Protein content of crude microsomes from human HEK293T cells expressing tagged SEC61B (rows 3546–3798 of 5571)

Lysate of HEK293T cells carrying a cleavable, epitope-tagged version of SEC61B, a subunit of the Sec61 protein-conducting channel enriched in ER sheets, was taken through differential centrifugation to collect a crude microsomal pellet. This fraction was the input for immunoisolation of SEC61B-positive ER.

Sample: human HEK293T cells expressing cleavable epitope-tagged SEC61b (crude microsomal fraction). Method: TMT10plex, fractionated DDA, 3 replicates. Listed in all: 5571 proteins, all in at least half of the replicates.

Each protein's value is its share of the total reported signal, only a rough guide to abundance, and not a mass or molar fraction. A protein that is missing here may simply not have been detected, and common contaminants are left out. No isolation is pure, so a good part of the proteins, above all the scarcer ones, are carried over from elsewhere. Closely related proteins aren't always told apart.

{"symbol": "GET4", "protein": "Golgi to ER traffic protein 4 homolog", "abundance (ppm)": 17}
{"symbol": "SLC38A2", "protein": "Sodium-coupled neutral amino acid symporter 2", "abundance (ppm)": 17}
{"symbol": "FADS1", "protein": "Acyl-CoA (8-3)-desaturase", "abundance (ppm)": 17}
{"symbol": "TAPT1", "protein": "Transmembrane anterior posterior transformation protein 1 homolog", "abundance (ppm)": 17}
{"symbol": "TLE1", "protein": "Transducin-like enhancer protein 1", "abundance (ppm)": 17}
{"symbol": "PALM", "protein": "Paralemmin-1", "abundance (ppm)": 17}
{"symbol": "TBC1D24", "protein": "TBC1 domain family member 24", "abundance (ppm)": 17}
{"symbol": "PACSIN3", "protein": "Protein kinase C and casein kinase substrate in neurons protein 3", "abundance (ppm)": 17}
{"symbol": "FBXO28", "protein": "F-box only protein 28", "abundance (ppm)": 17}
{"symbol": "MIS18A", "protein": "Protein Mis18-alpha", "abundance (ppm)": 17}
{"symbol": "ACY1", "protein": "Aminoacylase-1", "abundance (ppm)": 17}
{"symbol": "BAP1", "protein": "Ubiquitin carboxyl-terminal hydrolase BAP1", "abundance (ppm)": 17}
{"symbol": "CDC42EP4", "protein": "Cdc42 effector protein 4", "abundance (ppm)": 17}
{"symbol": "RANBP9", "protein": "Ran-binding protein 9", "abundance (ppm)": 17}
{"symbol": "C7orf25", "protein": "UPF0415 protein C7orf25", "abundance (ppm)": 17}
{"symbol": "ADD2", "protein": "Beta-adducin", "abundance (ppm)": 17}
{"symbol": "ARHGDIA", "protein": "Rho GDP-dissociation inhibitor 1", "abundance (ppm)": 17}
{"symbol": "PCDH9", "protein": "Protocadherin-9", "abundance (ppm)": 17}
{"symbol": "RWDD4", "protein": "RWD domain-containing protein 4", "abundance (ppm)": 17}
{"symbol": "UBQLN4", "protein": "Ubiquilin-4", "abundance (ppm)": 17}
{"symbol": "TRAIP", "protein": "E3 ubiquitin-protein ligase TRAIP", "abundance (ppm)": 17}
{"symbol": "SH3BP4", "protein": "SH3 domain-binding protein 4", "abundance (ppm)": 17}
{"symbol": "TAF2", "protein": "Transcription initiation factor TFIID subunit 2", "abundance (ppm)": 17}
{"symbol": "TJAP1", "protein": "Tight junction-associated protein 1", "abundance (ppm)": 17}
{"symbol": "TCAF1", "protein": "TRPM8 channel-associated factor 1", "abundance (ppm)": 17}
{"symbol": "TAF1C", "protein": "TATA box-binding protein-associated factor RNA polymerase I subunit C", "abundance (ppm)": 17}
{"symbol": "FASTKD2", "protein": "FAST kinase domain-containing protein 2, mitochondrial", "abundance (ppm)": 17}
{"symbol": "POU2F1", "protein": "POU domain, class 2, transcription factor 1", "abundance (ppm)": 17}
{"symbol": "PDK3", "protein": "[Pyruvate dehydrogenase (acetyl-transferring)] kinase isozyme 3, mitochondrial", "abundance (ppm)": 17}
{"symbol": "PTP4A1", "protein": "Protein tyrosine phosphatase type IVA 1", "abundance (ppm)": 17}
{"symbol": "DDX11L8", "protein": "Putative ATP-dependent DNA helicase DDX11-like protein 8", "abundance (ppm)": 17}
{"symbol": "ZWINT", "protein": "Outer kinetochore KNL1 complex subunit ZWINT", "abundance (ppm)": 17}
{"symbol": "CHML", "protein": "Rab proteins geranylgeranyltransferase component A 2", "abundance (ppm)": 17}
{"symbol": "IDH3B", "protein": "Isocitrate dehydrogenase [NAD] subunit beta, mitochondrial", "abundance (ppm)": 17}
{"symbol": "PDSS2", "protein": "All trans-polyprenyl-diphosphate synthase PDSS2", "abundance (ppm)": 17}
{"symbol": "TCHP", "protein": "Trichoplein keratin filament-binding protein", "abundance (ppm)": 17}
{"symbol": "SNRPF", "protein": "Small nuclear ribonucleoprotein F", "abundance (ppm)": 17}
{"symbol": "FRMD6", "protein": "FERM domain-containing protein 6", "abundance (ppm)": 17}
{"symbol": "RPRD1A", "protein": "Regulation of nuclear pre-mRNA domain-containing protein 1A", "abundance (ppm)": 17}
{"symbol": "MIOS", "protein": "GATOR2 complex protein MIOS", "abundance (ppm)": 17}
{"symbol": "EPHA7", "protein": "Ephrin type-A receptor 7", "abundance (ppm)": 17}
{"symbol": "SKP1", "protein": "S-phase kinase-associated protein 1", "abundance (ppm)": 17}
{"symbol": "S100A11", "protein": "Protein S100-A11", "abundance (ppm)": 17}
{"symbol": "OSBPL5", "protein": "Oxysterol-binding protein-related protein 5", "abundance (ppm)": 17}
{"symbol": "MVD", "protein": "Diphosphomevalonate decarboxylase", "abundance (ppm)": 17}
{"symbol": "GOLGA7", "protein": "Golgin subfamily A member 7", "abundance (ppm)": 17}
{"symbol": "MRPS31", "protein": "Small ribosomal subunit protein mS31", "abundance (ppm)": 17}
{"symbol": "PPP1R21", "protein": "Protein phosphatase 1 regulatory subunit 21", "abundance (ppm)": 17}
{"symbol": "TRIM32", "protein": "E3 ubiquitin-protein ligase TRIM32", "abundance (ppm)": 17}
{"symbol": "STK4", "protein": "Serine/threonine-protein kinase 4", "abundance (ppm)": 17}
{"symbol": "MYO9B", "protein": "Unconventional myosin-IXb", "abundance (ppm)": 17}
{"symbol": "DDX28", "protein": "Probable ATP-dependent RNA helicase DDX28", "abundance (ppm)": 17}
{"symbol": "KDM5A", "protein": "Lysine-specific demethylase 5A", "abundance (ppm)": 17}
{"symbol": "PC", "protein": "Pyruvate carboxylase, mitochondrial", "abundance (ppm)": 17}
{"symbol": "SNX12", "protein": "Sorting nexin-12", "abundance (ppm)": 17}
{"symbol": "HELB", "protein": "DNA helicase B", "abundance (ppm)": 17}
{"symbol": "SCCPDH", "protein": "Saccharopine dehydrogenase-like oxidoreductase", "abundance (ppm)": 17}
{"symbol": "EXOSC3", "protein": "Exosome complex component RRP40", "abundance (ppm)": 17}
{"symbol": "CCDC61", "protein": "Centrosomal protein CCDC61", "abundance (ppm)": 17}
{"symbol": "PDXDC1", "protein": "Pyridoxal-dependent decarboxylase domain-containing protein 1", "abundance (ppm)": 17}
{"symbol": "PSME3IP1", "protein": "PSME3-interacting protein", "abundance (ppm)": 17}
{"symbol": "FOXK1", "protein": "Forkhead box protein K1", "abundance (ppm)": 17}
{"symbol": "C9orf78", "protein": "Splicing factor C9orf78", "abundance (ppm)": 17}
{"symbol": "SATB2", "protein": "DNA-binding protein SATB2", "abundance (ppm)": 17}
{"symbol": "SNX14", "protein": "Sorting nexin-14", "abundance (ppm)": 17}
{"symbol": "TDP2", "protein": "Tyrosyl-DNA phosphodiesterase 2", "abundance (ppm)": 17}
{"symbol": "RBM7", "protein": "RNA-binding protein 7", "abundance (ppm)": 17}
{"symbol": "EPC1", "protein": "Enhancer of polycomb homolog 1", "abundance (ppm)": 17}
{"symbol": "LACTB2", "protein": "Endoribonuclease LACTB2", "abundance (ppm)": 17}
{"symbol": "FSAF1", "protein": "40S small subunit processome assembly factor 1", "abundance (ppm)": 17}
{"symbol": "PAAF1", "protein": "Proteasomal ATPase-associated factor 1", "abundance (ppm)": 17}
{"symbol": "XPC", "protein": "DNA repair protein complementing XP-C cells", "abundance (ppm)": 17}
{"symbol": "SLC7A2", "protein": "Cationic amino acid transporter 2", "abundance (ppm)": 17}
{"symbol": "HEXIM1", "protein": "Protein HEXIM1", "abundance (ppm)": 16}
{"symbol": "HEATR6", "protein": "HEAT repeat-containing protein 6", "abundance (ppm)": 16}
{"symbol": "CLSPN", "protein": "Claspin", "abundance (ppm)": 16}
{"symbol": "GGH", "protein": "Gamma-glutamyl hydrolase", "abundance (ppm)": 16}
{"symbol": "GMPR2", "protein": "GMP reductase 2", "abundance (ppm)": 16}
{"symbol": "MAVS", "protein": "Mitochondrial antiviral-signaling protein", "abundance (ppm)": 16}
{"symbol": "SPG21", "protein": "Maspardin", "abundance (ppm)": 16}
{"symbol": "PLEKHA7", "protein": "Pleckstrin homology domain-containing family A member 7", "abundance (ppm)": 16}
{"symbol": "ITSN1", "protein": "Intersectin-1", "abundance (ppm)": 16}
{"symbol": "ATF7", "protein": "Cyclic AMP-dependent transcription factor ATF-7", "abundance (ppm)": 16}
{"symbol": "NHERF1", "protein": "Na(+)/H(+) exchange regulatory cofactor NHE-RF1", "abundance (ppm)": 16}
{"symbol": "STX10", "protein": "Syntaxin-10", "abundance (ppm)": 16}
{"symbol": "ROBO2", "protein": "Roundabout homolog 2", "abundance (ppm)": 16}
{"symbol": "PAFAH1B3", "protein": "Platelet-activating factor acetylhydrolase IB subunit alpha1", "abundance (ppm)": 16}
{"symbol": "AIP", "protein": "AH receptor-interacting protein", "abundance (ppm)": 16}
{"symbol": "ABHD16A", "protein": "Phosphatidylserine lipase ABHD16A", "abundance (ppm)": 16}
{"symbol": "FHOD1", "protein": "FH1/FH2 domain-containing protein 1", "abundance (ppm)": 16}
{"symbol": "ASAP1", "protein": "Arf-GAP with SH3 domain, ANK repeat and PH domain-containing protein 1", "abundance (ppm)": 16}
{"symbol": "NME4", "protein": "Nucleoside diphosphate kinase, mitochondrial", "abundance (ppm)": 16}
{"symbol": "CEP97", "protein": "Centrosomal protein of 97 kDa", "abundance (ppm)": 16}
{"symbol": "GMPPB", "protein": "Mannose-1-phosphate guanylyltransferase catalytic subunit beta", "abundance (ppm)": 16}
{"symbol": "ZMYM3", "protein": "Zinc finger MYM-type protein 3", "abundance (ppm)": 16}
{"symbol": "RPUSD2", "protein": "Pseudouridylate synthase RPUSD2", "abundance (ppm)": 16}
{"symbol": "PPP2R5D", "protein": "Serine/threonine-protein phosphatase 2A 56 kDa regulatory subunit delta isoform", "abundance (ppm)": 16}
{"symbol": "CETN2", "protein": "Centrin-2", "abundance (ppm)": 16}
{"symbol": "NUDT9", "protein": "ADP-ribose pyrophosphatase, mitochondrial", "abundance (ppm)": 16}
{"symbol": "PINX1", "protein": "PIN2/TERF1-interacting telomerase inhibitor 1", "abundance (ppm)": 16}
{"symbol": "NDRG1", "protein": "Protein NDRG1", "abundance (ppm)": 16}
{"symbol": "CGNL1", "protein": "Cingulin-like protein 1", "abundance (ppm)": 16}
{"symbol": "ERCC2", "protein": "General transcription and DNA repair factor IIH helicase subunit XPD", "abundance (ppm)": 16}
{"symbol": "CTSB", "protein": "Cathepsin B", "abundance (ppm)": 16}
{"symbol": "MAP3K4", "protein": "Mitogen-activated protein kinase kinase kinase 4", "abundance (ppm)": 16}
{"symbol": "MRPS26", "protein": "Small ribosomal subunit protein mS26", "abundance (ppm)": 16}
{"symbol": "PBK", "protein": "Lymphokine-activated killer T-cell-originated protein kinase", "abundance (ppm)": 16}
{"symbol": "TMCC1", "protein": "Transmembrane and coiled-coil domains protein 1", "abundance (ppm)": 16}
{"symbol": "APOBEC3C", "protein": "DNA dC->dU-editing enzyme APOBEC-3C", "abundance (ppm)": 16}
{"symbol": "PDPR", "protein": "Pyruvate dehydrogenase phosphatase regulatory subunit, mitochondrial", "abundance (ppm)": 16}
{"symbol": "NMD3", "protein": "60S ribosomal export protein NMD3", "abundance (ppm)": 16}
{"symbol": "TDRD7", "protein": "Tudor domain-containing protein 7", "abundance (ppm)": 16}
{"symbol": "CDC123", "protein": "Translation initiation factor eIF2 assembly protein", "abundance (ppm)": 16}
{"symbol": "NUP160", "protein": "Nuclear pore complex protein Nup160", "abundance (ppm)": 16}
{"symbol": "KCTD5", "protein": "BTB/POZ domain-containing protein KCTD5", "abundance (ppm)": 16}
{"symbol": "FBXO30", "protein": "F-box only protein 30", "abundance (ppm)": 16}
{"symbol": "RLIM", "protein": "E3 ubiquitin-protein ligase RLIM", "abundance (ppm)": 16}
{"symbol": "IRF2BP2", "protein": "Interferon regulatory factor 2-binding protein 2", "abundance (ppm)": 16}
{"symbol": "BRIP1", "protein": "Fanconi anemia group J protein", "abundance (ppm)": 16}
{"symbol": "VAT1", "protein": "Synaptic vesicle membrane protein VAT-1 homolog", "abundance (ppm)": 16}
{"symbol": "NUFIP1", "protein": "FMR1-interacting protein NUFIP1", "abundance (ppm)": 16}
{"symbol": "TTC5", "protein": "Tetratricopeptide repeat protein 5", "abundance (ppm)": 16}
{"symbol": "NMRAL1", "protein": "NmrA-like family domain-containing protein 1", "abundance (ppm)": 16}
{"symbol": "VPS28", "protein": "Vacuolar protein sorting-associated protein 28 homolog", "abundance (ppm)": 16}
{"symbol": "CDR2", "protein": "Cerebellar degeneration-related protein 2", "abundance (ppm)": 16}
{"symbol": "PSMD10", "protein": "26S proteasome non-ATPase regulatory subunit 10", "abundance (ppm)": 16}
{"symbol": "PLIN3", "protein": "Perilipin-3", "abundance (ppm)": 16}
{"symbol": "STK38L", "protein": "Serine/threonine-protein kinase 38-like", "abundance (ppm)": 16}
{"symbol": "EIF2B4", "protein": "Translation initiation factor eIF2B subunit delta", "abundance (ppm)": 16}
{"symbol": "ZNF274", "protein": "Neurotrophin receptor-interacting factor homolog", "abundance (ppm)": 16}
{"symbol": "RAB3GAP1", "protein": "Rab3 GTPase-activating protein catalytic subunit", "abundance (ppm)": 16}
{"symbol": "TAF6", "protein": "Transcription initiation factor TFIID subunit 6", "abundance (ppm)": 16}
{"symbol": "METTL6", "protein": "tRNA N(3)-cytidine methyltransferase METTL6", "abundance (ppm)": 16}
{"symbol": "ARIH1", "protein": "E3 ubiquitin-protein ligase ARIH1", "abundance (ppm)": 16}
{"symbol": "KIAA1671", "protein": "Uncharacterized protein KIAA1671", "abundance (ppm)": 16}
{"symbol": "ELAC2", "protein": "Zinc phosphodiesterase ELAC protein 2", "abundance (ppm)": 16}
{"symbol": "CTSA", "protein": "Lysosomal protective protein", "abundance (ppm)": 16}
{"symbol": "NUDT16L1", "protein": "Tudor-interacting repair regulator protein", "abundance (ppm)": 16}
{"symbol": "ZNF512B", "protein": "Zinc finger protein 512B", "abundance (ppm)": 16}
{"symbol": "CDKN2AIP", "protein": "CDKN2A-interacting protein", "abundance (ppm)": 16}
{"symbol": "DPCD", "protein": "Protein DPCD", "abundance (ppm)": 16}
{"symbol": "IQGAP2", "protein": "Ras GTPase-activating-like protein IQGAP2", "abundance (ppm)": 16}
{"symbol": "AGTPBP1", "protein": "Cytosolic carboxypeptidase 1", "abundance (ppm)": 16}
{"symbol": "CRY1", "protein": "Cryptochrome-1", "abundance (ppm)": 16}
{"symbol": "CWC25", "protein": "Pre-mRNA-splicing factor CWC25 homolog", "abundance (ppm)": 16}
{"symbol": "EPHA3", "protein": "Ephrin type-A receptor 3", "abundance (ppm)": 16}
{"symbol": "TAP1", "protein": "Antigen peptide transporter 1", "abundance (ppm)": 16}
{"symbol": "DENND4A", "protein": "C-myc promoter-binding protein", "abundance (ppm)": 16}
{"symbol": "CUL2", "protein": "Cullin-2", "abundance (ppm)": 16}
{"symbol": "AGPAT2", "protein": "1-acyl-sn-glycerol-3-phosphate acyltransferase beta", "abundance (ppm)": 16}
{"symbol": "RPTOR", "protein": "Regulatory-associated protein of mTOR", "abundance (ppm)": 16}
{"symbol": "GGA3", "protein": "ADP-ribosylation factor-binding protein GGA3", "abundance (ppm)": 16}
{"symbol": "TIMP1", "protein": "Metalloproteinase inhibitor 1", "abundance (ppm)": 16}
{"symbol": "CEP41", "protein": "Centrosomal protein of 41 kDa", "abundance (ppm)": 16}
{"symbol": "AMOTL2", "protein": "Angiomotin-like protein 2", "abundance (ppm)": 16}
{"symbol": "NFKB1", "protein": "Nuclear factor NF-kappa-B p105 subunit", "abundance (ppm)": 16}
{"symbol": "ABCF3", "protein": "ATP-binding cassette sub-family F member 3", "abundance (ppm)": 15}
{"symbol": "CRYBG3", "protein": "Very large A-kinase anchor protein", "abundance (ppm)": 15}
{"symbol": "GTPBP6", "protein": "Putative GTP-binding protein 6", "abundance (ppm)": 15}
{"symbol": "FAM76B", "protein": "Protein FAM76B", "abundance (ppm)": 15}
{"symbol": "PLIN2", "protein": "Perilipin-2", "abundance (ppm)": 15}
{"symbol": "MAPK9", "protein": "Mitogen-activated protein kinase 9", "abundance (ppm)": 15}
{"symbol": "STAT3", "protein": "Signal transducer and activator of transcription 3", "abundance (ppm)": 15}
{"symbol": "BCOR", "protein": "BCL-6 corepressor", "abundance (ppm)": 15}
{"symbol": "PARP4", "protein": "Protein mono-ADP-ribosyltransferase PARP4", "abundance (ppm)": 15}
{"symbol": "FCHO2", "protein": "F-BAR domain only protein 2", "abundance (ppm)": 15}
{"symbol": "PPP1R13B", "protein": "Apoptosis-stimulating of p53 protein 1", "abundance (ppm)": 15}
{"symbol": "DAPK1", "protein": "Death-associated protein kinase 1", "abundance (ppm)": 15}
{"symbol": "ARHGEF11", "protein": "Rho guanine nucleotide exchange factor 11", "abundance (ppm)": 15}
{"symbol": "TMOD1", "protein": "Tropomodulin-1", "abundance (ppm)": 15}
{"symbol": "SHPK", "protein": "Sedoheptulokinase", "abundance (ppm)": 15}
{"symbol": "ENO2", "protein": "Gamma-enolase", "abundance (ppm)": 15}
{"symbol": "MTPAP", "protein": "Poly(A) RNA polymerase, mitochondrial", "abundance (ppm)": 15}
{"symbol": "SMPDL3B", "protein": "Acid sphingomyelinase-like phosphodiesterase 3b", "abundance (ppm)": 15}
{"symbol": "TAF5L", "protein": "TAF5-like RNA polymerase II p300/CBP-associated factor-associated factor 65 kDa subunit 5L", "abundance (ppm)": 15}
{"symbol": "GNAZ", "protein": "Guanine nucleotide-binding protein G(z) subunit alpha", "abundance (ppm)": 15}
{"symbol": "PIK3R4", "protein": "Phosphoinositide 3-kinase regulatory subunit 4", "abundance (ppm)": 15}
{"symbol": "PCYOX1L", "protein": "Prenylcysteine oxidase 1-like", "abundance (ppm)": 15}
{"symbol": "SCAMP4", "protein": "Secretory carrier-associated membrane protein 4", "abundance (ppm)": 15}
{"symbol": "UXS1", "protein": "UDP-glucuronic acid decarboxylase 1", "abundance (ppm)": 15}
{"symbol": "MED6", "protein": "Mediator of RNA polymerase II transcription subunit 6", "abundance (ppm)": 15}
{"symbol": "MRPL41", "protein": "Large ribosomal subunit protein mL41", "abundance (ppm)": 15}
{"symbol": "CPPED1", "protein": "Serine/threonine-protein phosphatase CPPED1", "abundance (ppm)": 15}
{"symbol": "TOM1L2", "protein": "TOM1-like protein 2", "abundance (ppm)": 15}
{"symbol": "MRPL43", "protein": "Large ribosomal subunit protein mL43", "abundance (ppm)": 15}
{"symbol": "STRIP1", "protein": "Striatin-interacting protein 1", "abundance (ppm)": 15}
{"symbol": "NIF3L1", "protein": "NIF3-like protein 1", "abundance (ppm)": 15}
{"symbol": "ZFYVE16", "protein": "Zinc finger FYVE domain-containing protein 16", "abundance (ppm)": 15}
{"symbol": "INPPL1", "protein": "Phosphatidylinositol 3,4,5-trisphosphate 5-phosphatase 2", "abundance (ppm)": 15}
{"symbol": "LRP11", "protein": "Low-density lipoprotein receptor-related protein 11", "abundance (ppm)": 15}
{"symbol": "ASNSD1", "protein": "Asparagine synthetase domain-containing protein 1", "abundance (ppm)": 15}
{"symbol": "SGO2", "protein": "Shugoshin 2", "abundance (ppm)": 15}
{"symbol": "RASSF1", "protein": "Ras association domain-containing protein 1", "abundance (ppm)": 15}
{"symbol": "DOCK9", "protein": "Dedicator of cytokinesis protein 9", "abundance (ppm)": 15}
{"symbol": "USP19", "protein": "Ubiquitin carboxyl-terminal hydrolase 19", "abundance (ppm)": 15}
{"symbol": "MRPL45", "protein": "Large ribosomal subunit protein mL45", "abundance (ppm)": 15}
{"symbol": "SUMF2", "protein": "Inactive C-alpha-formylglycine-generating enzyme 2", "abundance (ppm)": 15}
{"symbol": "UNC5C", "protein": "Netrin receptor UNC5C", "abundance (ppm)": 15}
{"symbol": "BLVRA", "protein": "Biliverdin reductase A", "abundance (ppm)": 15}
{"symbol": "ENPP4", "protein": "Bis(5'-adenosyl)-triphosphatase ENPP4", "abundance (ppm)": 15}
{"symbol": "METTL9", "protein": "Protein-L-histidine N-pros-methyltransferase", "abundance (ppm)": 15}
{"symbol": "GLCE", "protein": "D-glucuronyl C5-epimerase", "abundance (ppm)": 15}
{"symbol": "USP42", "protein": "Ubiquitin carboxyl-terminal hydrolase 42", "abundance (ppm)": 15}
{"symbol": "BUB1B", "protein": "Mitotic checkpoint serine/threonine-protein kinase BUB1 beta", "abundance (ppm)": 15}
{"symbol": "LLGL2", "protein": "LLGL scribble cell polarity complex component 2", "abundance (ppm)": 15}
{"symbol": "AKAP13", "protein": "A-kinase anchor protein 13", "abundance (ppm)": 15}
{"symbol": "CYBRD1", "protein": "Plasma membrane ascorbate-dependent reductase CYBRD1", "abundance (ppm)": 15}
{"symbol": "HIF1AN", "protein": "Hypoxia-inducible factor 1-alpha inhibitor", "abundance (ppm)": 15}
{"symbol": "LIN54", "protein": "Protein lin-54 homolog", "abundance (ppm)": 15}
{"symbol": "C1orf21", "protein": "Uncharacterized protein C1orf21", "abundance (ppm)": 15}
{"symbol": "ADA", "protein": "Adenosine deaminase", "abundance (ppm)": 15}
{"symbol": "SMURF1", "protein": "E3 ubiquitin-protein ligase SMURF1", "abundance (ppm)": 15}
{"symbol": "MRPL21", "protein": "Large ribosomal subunit protein bL21m", "abundance (ppm)": 15}
{"symbol": "SVIL", "protein": "Supervillin", "abundance (ppm)": 15}
{"symbol": "CDC34", "protein": "Ubiquitin-conjugating enzyme E2 R1", "abundance (ppm)": 15}
{"symbol": "MBD1", "protein": "Methyl-CpG-binding domain protein 1", "abundance (ppm)": 15}
{"symbol": "MON2", "protein": "Protein MON2 homolog", "abundance (ppm)": 15}
{"symbol": "EEF2K", "protein": "Eukaryotic elongation factor 2 kinase", "abundance (ppm)": 15}
{"symbol": "IVD", "protein": "Isovaleryl-CoA dehydrogenase, mitochondrial", "abundance (ppm)": 15}
{"symbol": "DDAH2", "protein": "Putative hydrolase DDAH2", "abundance (ppm)": 15}
{"symbol": "ZNF548", "protein": "Zinc finger protein 548", "abundance (ppm)": 15}
{"symbol": "VASP", "protein": "Vasodilator-stimulated phosphoprotein", "abundance (ppm)": 15}
{"symbol": "RBM45", "protein": "RNA-binding protein 45", "abundance (ppm)": 15}
{"symbol": "SLIRP", "protein": "SRA stem-loop-interacting RNA-binding protein, mitochondrial", "abundance (ppm)": 15}
{"symbol": "STAMBP", "protein": "STAM-binding protein", "abundance (ppm)": 15}
{"symbol": "PPM1F", "protein": "Protein phosphatase 1F", "abundance (ppm)": 15}
{"symbol": "PLCG2", "protein": "1-phosphatidylinositol 4,5-bisphosphate phosphodiesterase gamma-2", "abundance (ppm)": 15}
{"symbol": "PALLD", "protein": "Palladin", "abundance (ppm)": 15}
{"symbol": "TOPORS", "protein": "E3 ubiquitin-protein ligase Topors", "abundance (ppm)": 14}
{"symbol": "TRIP6", "protein": "Thyroid receptor-interacting protein 6", "abundance (ppm)": 14}
{"symbol": "TK1", "protein": "Thymidine kinase, cytosolic", "abundance (ppm)": 14}
{"symbol": "DUS3L", "protein": "tRNA-dihydrouridine(47) synthase [NAD(P)(+)]-like", "abundance (ppm)": 14}
{"symbol": "OGDHL", "protein": "2-oxoglutarate dehydrogenase-like, mitochondrial", "abundance (ppm)": 14}
{"symbol": "DYNLT1", "protein": "Dynein light chain Tctex-type 1", "abundance (ppm)": 14}
{"symbol": "EVI5", "protein": "Ecotropic viral integration site 5 protein homolog", "abundance (ppm)": 14}
{"symbol": "ORC3", "protein": "Origin recognition complex subunit 3", "abundance (ppm)": 14}
{"symbol": "SASS6", "protein": "Spindle assembly abnormal protein 6 homolog", "abundance (ppm)": 14}
{"symbol": "KDM2A", "protein": "Lysine-specific demethylase 2A", "abundance (ppm)": 14}
{"symbol": "TRIM27", "protein": "Zinc finger protein RFP", "abundance (ppm)": 14}
{"symbol": "NR3C1", "protein": "Glucocorticoid receptor", "abundance (ppm)": 14}
{"symbol": "CAMSAP2", "protein": "Calmodulin-regulated spectrin-associated protein 2", "abundance (ppm)": 14}
{"symbol": "PEA15", "protein": "Astrocytic phosphoprotein PEA-15", "abundance (ppm)": 14}
{"symbol": "BRI3BP", "protein": "BRI3-binding protein", "abundance (ppm)": 14}
{"symbol": "HEBP2", "protein": "Heme-binding protein 2", "abundance (ppm)": 14}
{"symbol": "CSRP2", "protein": "Cysteine and glycine-rich protein 2", "abundance (ppm)": 14}
{"symbol": "VTA1", "protein": "Vacuolar protein sorting-associated protein VTA1 homolog", "abundance (ppm)": 14}
{"symbol": "WHR1", "protein": "Winged helix repair factor 1", "abundance (ppm)": 14}
{"symbol": "ATP11B", "protein": "Phospholipid-transporting ATPase IF", "abundance (ppm)": 14}
{"symbol": "GSTM3", "protein": "Glutathione S-transferase Mu 3", "abundance (ppm)": 14}
{"symbol": "TRAF3IP1", "protein": "TRAF3-interacting protein 1", "abundance (ppm)": 14}
{"symbol": "ROR1", "protein": "Inactive tyrosine-protein kinase transmembrane receptor ROR1", "abundance (ppm)": 14}
{"symbol": "TARBP1", "protein": "tRNA (guanosine(18)-2'-O)-methyltransferase TARBP1", "abundance (ppm)": 14}
{"symbol": "OXA1L", "protein": "Mitochondrial inner membrane protein OXA1L", "abundance (ppm)": 14}